## KIF26B, Kinesin-like protein KIF26B, Homo sapiens

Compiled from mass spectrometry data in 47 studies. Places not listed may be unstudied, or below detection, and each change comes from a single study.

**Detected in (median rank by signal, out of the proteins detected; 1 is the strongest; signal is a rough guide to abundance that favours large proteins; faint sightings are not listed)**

  melanoma | no. 170 of 7300 (1 study)
  exocrine pancreas parenchyma | no. 2000 of 5900 (1 study)
  HepAD38 cells | no. 1700 of 4400 (1 study)
  colorectal tumor | no. 3000 of 10000 (1 study)
  pancreatic stroma | no. 2200 of 5300 (1 study)
  pancreas | no. 2500 of 6200 (1 study)
  NB1 cells | no. 3000 of 8300 (2 studies, 1100 to 4900)
  urothelial cells | no. 2800 of 7500 (1 study)
  urothelial cells (Homo sapiens with BK polyomavirus) | no. 2900 of 7500 (1 study)
  renal proximal tubular epithelial cells | no. 3100 of 7500 (1 study)
  SH-SY5Y cells | no. 3100 of 7500 (8 studies, middle half 2700 to 4000)
  renal proximal tubular epithelial cells (Homo sapiens with BK polyomavirus) | no. 3100 of 7500 (1 study)
  KCNR cells | no. 3400 of 8700 (1 study)
  RC-K8 cells | no. 3600 of 7800 (1 study)
  iPSC-derived retinal pigment epithelium | no. 4000 of 7600 (1 study)
  iPSC-derived astrocytes (Homo sapiens with JC polyomavirus) | no. 4100 of 7600 (1 study)
  BE(2)-C cells | no. 4100 of 7400 (1 study)
  mesenchymal stem cells | no. 4200 of 7500 (1 study)
  SK-N-BE(2) cells | no. 4000 of 6600 (2 studies, 3300 to 4700)
  U937 cells | no. 4300 of 7300 (1 study)
  lentoid bodies | no. 5100 of 8700 (1 study)
  KBM-7 cells | no. 5200 of 7500 (1 study)
  head and neck squamous cell carcinoma tumor | no. 5800 of 9200 (1 study)

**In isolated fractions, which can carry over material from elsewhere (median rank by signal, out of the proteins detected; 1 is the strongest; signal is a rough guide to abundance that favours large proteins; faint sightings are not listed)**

  iPSC-derived astrocytes, extracellular vesicles | no. 840 of 3600 (1 study)

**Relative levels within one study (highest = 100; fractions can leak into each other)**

  thyroid cancer cells 100, pleura cancer cell lines 21, endometrium cancer cell lines 6, large intestine cancer cell lines 4, down to biliary tract cancer cell lines 3
  MDA-MB-157 cells 100, HCC1143 cells 41, HCC1419 cells 31, MCF7 cells 30, down to CAL-51 cells 24
  HCC1599 cells 100, SUM185PE cells 15, MDA-MB-468 cells 14, HCC1937 cells 13, down to HCC2157 cells 12
  COG-LL-355h cells 100, CCRF-HSB-2 cells 95, COG-LL-332h cells 55, CCRF-SB cells 47, down to Kasumi-10 cells 6

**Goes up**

  embryoid bodies differentiated from human H9 embryonic stem cells vs human H9 embryonic stem cells; embryoid body differentiation vs undifferentiated stem cells: 1.4× (n=3)
  embryoid bodies differentiated from human HS980 embryonic stem cells vs human HS980 embryonic stem cells; embryoid body differentiation vs undifferentiated stem cells: 1.5× (n=3)
  human HFFF-TERT fibroblasts; MG132 (from 2 h after infection) vs no MG132, in vaccinia virus infection at 12 h: 2× (n=3)
  induced hepatocytes differentiated from human iPSCs in culture vs human induced pluripotent stem cells; induced hepatocytes vs iPSCs, both control: quantified only in iHep control (n=5)
  human hiPSC-derived Ngn2-induced neurons vs human hiPSCs; Ngn2-induced neurons (18 days) vs hiPSCs: 7.3× (n=2)
  human KOLF2.1J iPSCs differentiated into neurons in culture; day 10 of neuronal differentiation vs undifferentiated iPSCs: quantified only in day 10 (n=5)
  human KOLF2.1J iPSCs differentiated into neurons in culture; day 14 of neuronal differentiation vs undifferentiated iPSCs: quantified only in day 14 (n=5)
  human KOLF2.1J iPSCs differentiated into neurons in culture; day 21 of neuronal differentiation vs undifferentiated iPSCs: quantified only in day 21 (n=5)
  human Ff-I01 iPSCs differentiated into hepatocyte-like cells in 2D culture; day 9 of differentiation vs day 0 iPSCs: 6.1× (n=3)
  human Ff-I01 iPSCs differentiated into hepatocyte-like cells in 2D culture; day 11 of differentiation vs day 0 iPSCs: 8.5× (n=3)
  human Ff-I01 iPSCs differentiated into hepatocyte-like cells in 2D culture; day 13 of differentiation vs day 0 iPSCs: 8× (n=3)
  human Ff-I01 iPSCs differentiated into hepatocyte-like cells in 2D culture; day 21 of differentiation vs day 0 iPSCs: 14× (n=3)
  human NB1 neuroblastoma cells; ALKAL2 with lorlatinib vs ALKAL2 alone, 24 h: 1.4× (n=2)
  human ReNcell neural stem cells differentiated into neurons; day 18 vs day 0 of neuronal induction, 3D culture: 1.3× (n=2)

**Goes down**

  in vitro differentiated human SGBS adipocytes; 10 µM TBBPA vs DMSO (4 days): 2.2× (n=4)
  in vitro differentiated human SGBS adipocytes; 10 µM TBBPA vs DMSO (8 days): 4× (n=4)
  in vitro differentiated human SGBS adipocytes; 10 µM TCBPA vs DMSO (8 days): 2.7× (n=4)
  human SH-SY5Y neuroblastoma cells; FT671 vs DMSO, undifferentiated: 1.7× (n=3)
  human SK-N-BE2 neuroblastoma cells; VZV infection (48 h) vs uninfected: 1.8× (n=12)
  human U937 promonocytic cells; DON vs untreated: 1.5× (n=3)
  human U937 promonocytic cells; DON plus prostratin vs untreated: 1.8× (n=3)

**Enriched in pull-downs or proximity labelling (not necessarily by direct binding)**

  BirA*-FLAG bait BioID streptavidin pull-downs from human Flp-In T-REx 293 cells; Kir2.1 wild-type BioID vs transmembrane control BioID: quantified only in Kir2.1 WT (n=3)
  streptavidin pull-downs of biotinylated proteins from human HEK293 T-REx cells expressing miniTurboID-V5; PRICKLE2 miniTurboID vs miniTurboID alone: 8.5× (n=5)
  streptavidin pull-downs of biotinylated proteins from human HEK293 T-REx cells expressing miniTurboID-V5; PRICKLE3 miniTurboID vs miniTurboID alone: 7.3× (n=5)

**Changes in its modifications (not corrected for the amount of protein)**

  S1006 phosphorylation (Q2KJY2): human cardiac myocytes (HCM) in culture; 10% serum (10 min) vs untreated: 1.7× lower (n=4)
  S1006 phosphorylation (Q2KJY2): human DLD-1 cells; 10% serum (10 min) vs untreated: 4.8× lower (n=4)
  S1006 phosphorylation (Q2KJY2): human ML-1 cells; 10% serum (10 min) vs untreated: 1.6× lower (n=4)
  S1006 phosphorylation (Q2KJY2): differentiated human SGBS adipocytes at day 12; 2 µM rosiglitazone vs solvent control: 5.7× higher (n=4)
  S1016 phosphorylation (Q2KJY2): human ML-1 cells; 10% serum (10 min) vs untreated: 3.3× lower (n=4)
  S1018 phosphorylation (Q2KJY2): human ML-1 cells; 10% serum (10 min) vs untreated: 15× lower (n=4)
  S1018 phosphorylation (Q2KJY2): human SH-SY5Y neuroblastoma cells, serum-starved for 4 h; 1Ins analog (10 nM, 15 min) vs unstimulated: 1.7× lower (n=6)
  S1100 phosphorylation (Q2KJY2): human cardiac myocytes (HCM) in culture; 10% serum (10 min) vs untreated: 38× higher (n=4)
  S1132 phosphorylation (Q2KJY2): human ML-1 cells; 10% serum (10 min) vs untreated: 4.4× lower (n=4)
  S1605 phosphorylation (Q2KJY2): human BL-2 Burkitt lymphoma cells; 30 min anti-IgM stimulation vs unstimulated, both with DMSO solvent: 2.1× higher (n=2)
  S1613 phosphorylation (Q2KJY2): human cardiac myocytes (HCM) in culture; 10% serum (10 min) vs untreated: 2.7× higher (n=4)
  S1724 phosphorylation (Q2KJY2): human BL-2 Burkitt lymphoma cells; 30 min anti-IgM stimulation vs unstimulated, both with DMSO solvent: 1.6× lower (n=2)
  S1742 phosphorylation (Q2KJY2): human SW-480 colorectal adenocarcinoma cells; LB-100 (4 µM, 12 h) vs untreated: 1.7× lower (n=4)
  S1762 phosphorylation (Q2KJY2): human foreskin fibroblast HFF-1 cells; monkeypox virus infection (12 h) vs mock: quantified only in mock 12 h (n=5)
  S1958 phosphorylation (Q2KJY2): human ML-1 cells; 10% serum (10 min) vs untreated: 23× lower (n=4)
  S220 phosphorylation (Q2KJY2): human ML-1 cells; 10% serum (10 min) vs untreated: 15× higher (n=4)
  S977 phosphorylation (Q2KJY2): differentiated human SGBS adipocytes at day 12; 2 µM rosiglitazone vs solvent control: quantified only in rosiglitazone (n=4)
  S977 phosphorylation (Q2KJY2): human SW-480 colorectal adenocarcinoma cells; LB-100 (4 µM, 12 h) vs untreated: 2.2× lower (n=4)
  T1126 phosphorylation (Q2KJY2): human ML-1 cells; 10% serum (10 min) vs untreated: 4.4× lower (n=4)
  T1126 phosphorylation (Q2KJY2): differentiated human SGBS adipocytes at day 12; 2 µM rosiglitazone vs solvent control: quantified only in rosiglitazone (n=4)
  T1126 and/or S1132 phosphorylation (Q2KJY2): human SH-SY5Y neuroblastoma cells, serum-starved for 4 h; insulin (10 nM, 15 min) vs unstimulated: 1.6× lower (n=5)
  T881 phosphorylation (Q2KJY2): human ML-1 cells; 10% serum (10 min) vs untreated: 2.3× lower (n=4)
  Y1677 phosphotyrosine (Q2KJY2): human TMD8 lymphoma cells expressing BTK; pirtobrutinib vs DMSO in wild-type BTK cells: 1.5× higher (n=2)